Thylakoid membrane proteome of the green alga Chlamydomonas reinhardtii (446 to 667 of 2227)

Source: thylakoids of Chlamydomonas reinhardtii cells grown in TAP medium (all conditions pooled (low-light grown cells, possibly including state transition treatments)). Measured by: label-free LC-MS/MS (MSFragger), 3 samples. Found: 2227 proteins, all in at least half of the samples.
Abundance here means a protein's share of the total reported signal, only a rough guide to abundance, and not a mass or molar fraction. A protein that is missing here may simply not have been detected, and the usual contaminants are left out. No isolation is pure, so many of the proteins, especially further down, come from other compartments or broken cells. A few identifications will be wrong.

CHLRE_07g350750v5 (Ubiquinol oxidase) — 0.027%
CHLRE_01g042800v5 (Divinyl chlorophyllide a 8-vinyl-reductase, chloroplastic) — 0.027%
CHLRE_01g061077v5 (Uncharacterized protein) — 0.027%
CHLRE_11g467400v5 (Uncharacterized protein) — 0.027%
CHLRE_16g689087v5 (Reticulon-like protein) — 0.027%
CHLRE_09g415950v5 (Large ribosomal subunit protein uL6 alpha-beta domain-containing protein) — 0.027%
GSA (Glutamate-1-semialdehyde 2,1-aminomutase, chloroplastic) — 0.027%
TRXH (Thioredoxin H-type) — 0.026%
CHLRE_08g379200v5 (Uncharacterized protein) — 0.026%
CHLRE_01g012350v5 (Myb-binding protein 1A) — 0.026%
CHLRE_03g193750v5 (Aminomethyltransferase) — 0.026%
CHLRE_08g358556v5 (Uncharacterized protein) — 0.026%
CHLRE_05g245950v5 (Dynamin-type G domain-containing protein) — 0.026%
CHLRE_07g327400v5 (NADH:ubiquinone oxidoreductase 30kDa subunit domain-containing protein) — 0.026%
CHLRE_04g215850v5 (Importin subunit alpha) — 0.026%
CHLRE_02g098450v5 (Elongation factor Tu, chloroplastic) — 0.026%
Nab1 (Putative nucleic acid binding protein) — 0.026%
CHLRE_02g094250v5 (Peroxisomal adenine nucleotide transporter 1) — 0.026%
rps18 (Small ribosomal subunit protein bS18c) — 0.026%
CHLRE_01g015000v5 (acetylglutamate kinase) — 0.025%
CHLRE_01g055453v5 (Acetohydroxy-acid synthase small subunit) — 0.025%
CHLRE_02g118500v5 (Coatomer subunit beta') — 0.025%
CHLRE_06g265800v5 (Large ribosomal subunit protein bL28c) — 0.025%
CHLRE_10g459250v5 (Uncharacterized protein) — 0.025%
CHLRE_43g760497v5 (Clp R domain-containing protein) — 0.025%
psbF (Cytochrome b559 subunit beta) — 0.025%
CHLRE_10g452350v5 (Uncharacterized protein) — 0.025%
CHLRE_02g080700v5 (Uncharacterized protein) — 0.025%
CHLRE_04g214503v5 (40S ribosomal protein S12) — 0.025%
CHLRE_16g675550v5 (Peptidylprolyl isomerase) — 0.025%
CHLRE_17g719900v5 (CBM20 domain-containing protein) — 0.025%
CHLRE_08g376800v5 (Tr-type G domain-containing protein) — 0.025%
STA6 (Glucose-1-phosphate adenylyltransferase) — 0.025%
CHLRE_05g232200v5 (NADH:ubiquinone reductase (non-electrogenic)) — 0.025%
CHLRE_14g633750v5 (TOG domain-containing protein) — 0.024%
CHLRE_12g484000v5 (CoA carboxyltransferase N-terminal domain-containing protein) — 0.024%
CHLRE_07g331550v5 (Phosphoserine aminotransferase) — 0.024%
CHLRE_12g498250v5 (Uncharacterized protein) — 0.024%
CHLRE_03g195388v5 (Uncharacterized protein) — 0.024%
dxs (1-deoxy-D-xylulose-5-phosphate synthase) — 0.024%
CHLRE_04g217921v5 (Coatomer subunit beta) — 0.024%
CHLRE_05g233900v5 (Plant heme peroxidase family profile domain-containing protein) — 0.024%
CHLRE_06g310750v5 (Coatomer subunit gamma) — 0.024%
ARSA1 (ATPase ARSA1) — 0.024%
CHLRE_01g027550v5 (Cytochrome P450) — 0.024%
CHLRE_06g261450v5 (Uncharacterized protein) — 0.024%
CHLRE_17g722750v5 (Uncharacterized protein) — 0.024%
rps19 (Small ribosomal subunit protein uS19c) — 0.023%
CHLRE_09g395350v5 (Cytochrome b-c1 complex subunit 10) — 0.023%
CHLRE_17g697450v5 (Eukaryotic translation initiation factor 3 subunit L) — 0.023%
CHLRE_11g467723v5 (3-oxoacyl-[acyl-carrier-protein] synthase) — 0.023%
CHLRE_11g481126v5 (FAD-binding FR-type domain-containing protein) — 0.023%
CHLRE_06g285401v5 (HU family DNA-binding protein) — 0.023%
CHLRE_01g055408v5 (Acetate--CoA ligase) — 0.023%
CHLRE_01g004500v5 (3-isopropylmalate dehydratase) — 0.023%
CHLRE_10g433600v5 (Methylenetetrahydrofolate reductase) — 0.023%
CHLRE_13g602650v5 (Rhodanese domain-containing protein) — 0.023%
CHLRE_05g233800v5 (Glycine--tRNA ligase) — 0.023%
CHLRE_06g304350v5 (Uncharacterized protein) — 0.023%
CHLRE_03g199900v5 (mRNA cap-binding protein) — 0.022%
CHLRE_13g586300v5 (Peptidylprolyl isomerase) — 0.022%
CHLRE_12g508500v5 (Peptidase M20 dimerisation domain-containing protein) — 0.022%
CHLRE_06g293150v5 (Phosphoglycerate mutase) — 0.022%
ppa2 (Soluble inorganic pyrophosphatase 2) — 0.022%
P04352 (Calmodulin) — 0.022%
Gclp1 (Mitochondrial NADH:ubiquinone oxidoreductase 32 kDa subunit) — 0.022%
CHLRE_12g498500v5 (PDZ domain-containing protein) — 0.022%
CHLRE_12g556250v5 (Uncharacterized protein) — 0.022%
CHLRE_03g172950v5 (PUA domain-containing protein) — 0.022%
CHLRE_09g393765v5 (LysM domain-containing protein) — 0.022%
CHLRE_06g250250v5 (V-type proton ATPase subunit C) — 0.022%
CHLRE_09g386400v5 (E1 ubiquitin-activating enzyme) — 0.022%
CHLRE_13g588100v5 (Peptidyl-prolyl cis-trans isomerase) — 0.022%
CHLRE_08g361850v5 (PsbP domain-containing protein) — 0.021%
CHLRE_07g337650v5 (Pyruvate dehydrogenase E1 component subunit alpha) — 0.021%
CHLRE_08g358562v5 (20 kDa chaperonin, chloroplastic) — 0.021%
CHLRE_12g493250v5 (cGMP-dependent protein kinase) — 0.021%
CHLRE_02g084000v5 (Uncharacterized protein) — 0.021%
CHLRE_16g692901v5 (CobW C-terminal domain-containing protein) — 0.021%
CHLRE_17g723650v5 (acetyl-CoA C-acyltransferase) — 0.021%
CHLRE_01g020350v5 (Uncharacterized protein) — 0.021%
CHLRE_01g034400v5 (Glucosamine_iso domain-containing protein) — 0.021%
CHLRE_17g737050v5 (Rab-GAP TBC domain-containing protein) — 0.021%
CHLRE_01g042550v5 (ER membrane protein complex subunit 1) — 0.021%
CHLRE_10g465550v5 (Clp R domain-containing protein) — 0.021%
CHLRE_06g278210v5 (Phosphoglucomutase (alpha-D-glucose-1,6-bisphosphate-dependent)) — 0.021%
CHLRE_14g617826v5 (Mitochondrial NADH:ubiquinone oxidoreductase 23 kDa subunit) — 0.021%
CHLRE_10g450400v5 (NADH:ubiquinone oxidoreductase 24 kD subunit) — 0.021%
CHLRE_12g526800v5 (6-phosphogluconate dehydrogenase, decarboxylating) — 0.021%
CHLRE_12g542350v5 (UspA domain-containing protein) — 0.021%
CHLRE_12g490000v5 (S1 motif domain-containing protein) — 0.021%
CHLRE_12g510450v5 (40S ribosomal protein S28) — 0.021%
CHLRE_11g468950v5 (Complex III subunit 9) — 0.021%
CHLRE_02g120250v5 (Protein kinase domain-containing protein) — 0.021%
CHLRE_06g294650v5 (Alanine--glyoxylate transaminase) — 0.021%
CHLRE_13g567450v5 (Uncharacterized protein) — 0.021%
CHLRE_02g077850v5 (Fibronectin type-III domain-containing protein) — 0.021%
CHLRE_09g409100v5 (Uroporphyrinogen-III synthase) — 0.021%
CHLRE_07g357350v5 (Nitrogen regulatory protein P-II) — 0.021%
CHLRE_12g483650v5 (Protein kinase domain-containing protein) — 0.021%
CHLRE_03g171100v5 (J domain-containing protein) — 0.02%
CHLRE_12g495951v5 (Peptidyl-prolyl cis-trans isomerase) — 0.02%
CHLRE_05g242300v5 (Eukaryotic translation initiation factor 3 subunit D) — 0.02%
CHLRE_12g514050v5 (Glutamine amidotransferase type-2 domain-containing protein) — 0.02%
CHLRE_16g652550v5 (KOW domain-containing protein) — 0.02%
CHLRE_03g158750v5 (ATP-dependent RNA helicase DBP2) — 0.02%
CHLRE_17g708750v5 (DUF1573 domain-containing protein) — 0.02%
CHLRE_05g242400v5 (Uncharacterized protein) — 0.02%
HSP90B (Heat shock protein 90B) — 0.02%
CHLRE_07g335400v5 (ABC transporter domain-containing protein) — 0.02%
A0A1Q2XCW7 (Succinate dehydrogenase [ubiquinone] cytochrome b small subunit) — 0.02%
CHLRE_01g026450v5 (RRM domain-containing protein) — 0.02%
CHLRE_10g440450v5 (Photosystem II reaction center Psb28 protein) — 0.019%
CHLRE_16g654500v5 (Eukaryotic translation initiation factor 3 subunit F) — 0.019%
CHLRE_17g710300v5 (DUF3707 domain-containing protein) — 0.019%
CHLRE_15g639150v5 (Mitochondrial proton/calcium exchanger protein) — 0.019%
CHLRE_06g269650v5 (CBM20 domain-containing protein) — 0.019%
CHLRE_14g621650v5 ([Acyl-carrier-protein] S-malonyltransferase) — 0.019%
CHLRE_16g672750v5 (K Homology domain-containing protein) — 0.019%
CHLRE_06g293950v5 (Serine hydroxymethyltransferase) — 0.019%
CHLRE_17g741850v5 (RRM domain-containing protein) — 0.019%
CHLRE_09g386758v5 (Acetolactate synthase) — 0.019%
PURA (Adenylosuccinate synthetase, chloroplastic) — 0.019%
CAH3 (Carbonic anhydrase) — 0.019%
cnapl (Chloroplast nucleosome assembly protein-like) — 0.019%
CHLRE_03g146247v5 (NADH dehydrogenase [ubiquinone] iron-sulfur protein 4, mitochondrial) — 0.019%
CHLRE_10g422600v5 (NADH dehydrogenase [ubiquinone] flavoprotein 1, mitochondrial) — 0.019%
CHLRE_16g651923v5 (Prolycopene isomerase) — 0.019%
CHLRE_08g358540v5 (bPH_2 domain-containing protein) — 0.018%
CHLRE_09g415800v5 (Programmed cell death protein) — 0.018%
CHLRE_09g390763v5 (Uncharacterized protein) — 0.018%
CHLRE_03g193800v5 (Asparagine--tRNA ligase) — 0.018%
CHLRE_12g517150v5 (Uncharacterized protein) — 0.018%
CHLRE_17g715250v5 (Biotin carboxyl carrier protein of acetyl-CoA carboxylase) — 0.018%
CHLRE_03g143887v5 (Arginine--tRNA ligase) — 0.018%
atpI (ATP synthase subunit a, chloroplastic) — 0.018%
CHLRE_03g146167v5 (Uncharacterized protein) — 0.018%
CHLRE_11g478800v5 (Proton pump-interactor 1) — 0.018%
CHLRE_11g468750v5 (DUF1499 domain-containing protein) — 0.018%
CHLRE_01g024350v5 (Transmembrane 9 superfamily member) — 0.017%
CHLRE_01g054150v5 (Thioredoxin reductase) — 0.017%
CHLRE_12g520600v5 (Uncharacterized protein) — 0.017%
CHLRE_09g396650v5 (Phosphate acetyltransferase) — 0.017%
CHLRE_01g005150v5 (Aminotransferase class V domain-containing protein) — 0.017%
CHLRE_17g703700v5 (Succinate--CoA ligase) — 0.017%
CHLRE_01g054850v5 (Seed dormancy control protein) — 0.017%
CHLRE_12g537450v5 (Uncharacterized protein) — 0.017%
CHLRE_15g635067v5 (PBP_domain domain-containing protein) — 0.017%
CHLRE_06g298350v5 (Uncharacterized protein) — 0.017%
CHLRE_16g669550v5 (Cystathionine gamma-synthase) — 0.017%
CHLRE_07g314150v5 (Zeta-carotene desaturase) — 0.017%
CHLRE_10g451950v5 (Alanine transaminase) — 0.017%
CHLRE_16g691450v5 (TPR_REGION domain-containing protein) — 0.017%
CHLRE_13g592200v5 (Glutamate synthase (NADH)) — 0.017%
CHLRE_04g226850v5 (Peptidase A1 domain-containing protein) — 0.017%
CHLRE_10g434200v5 (Uncharacterized protein) — 0.017%
CHLRE_12g515650v5 (Eukaryotic translation initiation factor 3 subunit K) — 0.017%
Q9STD3 (Calreticulin) — 0.017%
CHLRE_12g510400v5 (Uncharacterized protein) — 0.017%
CHLRE_10g429100v5 (Proline--tRNA ligase) — 0.017%
CHLRE_10g443250v5 (T-complex protein 1 subunit gamma) — 0.016%
CHLRE_01g029750v5 (Adenylate kinase) — 0.016%
CHLRE_11g468359v5 (DUF3707 domain-containing protein) — 0.016%
CHLRE_03g176250v5 (V-type proton ATPase subunit) — 0.016%
CHLRE_06g264350v5 (Uncharacterized protein) — 0.016%
CHLRE_06g273300v5 (Threonine--tRNA ligase) — 0.016%
rps11 (Small ribosomal subunit protein uS11c) — 0.016%
CHLRE_02g104900v5 (Obg-like ATPase 1) — 0.016%
CHLRE_05g237700v5 (Nucleolar protein 10) — 0.016%
CHLRE_17g743897v5 (Thioredoxin-dependent peroxiredoxin) — 0.016%
CHLRE_12g549750v5 (non-specific serine/threonine protein kinase) — 0.016%
CHLRE_09g388750v5 (SAC domain-containing protein) — 0.016%
ppa1 (Soluble inorganic pyrophosphatase 1, chloroplastic) — 0.016%
CHLRE_17g734300v5 (AIG1-type G domain-containing protein) — 0.016%
CHLRE_16g673001v5 (Lipid_desat domain-containing protein) — 0.016%
CHLRE_17g696250v5 (MI domain-containing protein) — 0.016%
CHLRE_03g156050v5 (Ribosome-recycling factor, chloroplastic) — 0.016%
CHLRE_02g142206v5 (PsbP domain-containing protein) — 0.016%
CHLRE_06g278170v5 (FAS1 domain-containing protein) — 0.016%
CHLRE_16g666050v5 (Saccharopine dehydrogenase NADP binding domain-containing protein) — 0.016%
CHLRE_06g259850v5 (Uncharacterized protein) — 0.016%
CHLRE_12g551800v5 (Nudix hydrolase domain-containing protein) — 0.016%
CHLRE_06g284900v5 (Peptidyl-prolyl cis-trans isomerase) — 0.016%
CHLRE_03g177053v5 (TIP120 domain-containing protein) — 0.016%
CHLRE_12g549350v5 (Uncharacterized protein) — 0.016%
CHLRE_12g500150v5 (Aldedh domain-containing protein) — 0.016%
CHLRE_03g144967v5 (AAA domain-containing protein) — 0.016%
CHLRE_17g734450v5 (Uncharacterized protein) — 0.016%
CHLRE_16g677026v5 (Pyruvate dehydrogenase E1 component subunit beta) — 0.016%
ARG7 (Argininosuccinate lyase) — 0.016%
TIM (Chloroplast triosephosphate isomerase) — 0.016%
CHLRE_03g160500v5 (Lysine--tRNA ligase) — 0.015%
YPTC6 (Ras-related protein YPTC6) — 0.015%
CHLRE_01g004300v5 (Asparagine synthetase [glutamine-hydrolyzing]) — 0.015%
CHLRE_12g529950v5 (MI domain-containing protein) — 0.015%
CHLRE_05g233305v5 (TIGR01777 family protein) — 0.015%
CHLRE_17g734200v5 (Aminotransferase class I/classII large domain-containing protein) — 0.015%
CHLRE_06g295450v5 (Uncharacterized protein) — 0.015%
rpl23 (Large ribosomal subunit protein uL23c) — 0.015%
CHLRE_03g194400v5 (Eukaryotic translation initiation factor 3 subunit I) — 0.015%
CHLRE_13g587050v5 (Eukaryotic release factor 1) — 0.015%
CHLRE_03g169400v5 (UDP-glucuronate decarboxylase) — 0.015%
CHLRE_02g142351v5 (Thioredoxin domain-containing protein) — 0.015%
CHLRE_01g019250v5 (NAD-dependent epimerase/dehydratase domain-containing protein) — 0.015%
CHLRE_15g637761v5 (ABC transporter domain-containing protein) — 0.015%
CHLRE_06g278195v5 (Uncharacterized protein) — 0.015%
CHLRE_12g536800v5 (Uncharacterized protein) — 0.015%
CHLRE_07g349350v5 (Uncharacterized protein) — 0.015%
CHLRE_01g044600v5 (SMP-LTD domain-containing protein) — 0.015%
CHLRE_02g089100v5 (Coatomer subunit delta) — 0.015%
CHLRE_11g477850v5 (Ribonuclease) — 0.015%
CHLRE_03g198850v5 (PsbP C-terminal domain-containing protein) — 0.015%
CHLRE_03g187450v5 (Ribose-5-phosphate isomerase) — 0.015%
CHLRE_11g468550v5 (V-type proton ATPase subunit G) — 0.015%
CHLRE_02g099850v5 (Pyruvate dehydrogenase E1 component subunit alpha) — 0.015%
CHLRE_06g300550v5 (J domain-containing protein) — 0.014%
CHLRE_12g544114v5 (Peptidyl-prolyl cis-trans isomerase) — 0.014%
CHLRE_07g328200v5 (PsbP C-terminal domain-containing protein) — 0.014%
CHLRE_12g558600v5 (DUF4384 domain-containing protein) — 0.014%
CHLRE_03g200250v5 (Uncharacterized protein) — 0.014%
CHLRE_01g033550v5 (protein disulfide-isomerase) — 0.014%
CHLRE_12g540500v5 (Peroxisomal membrane protein 11A) — 0.014%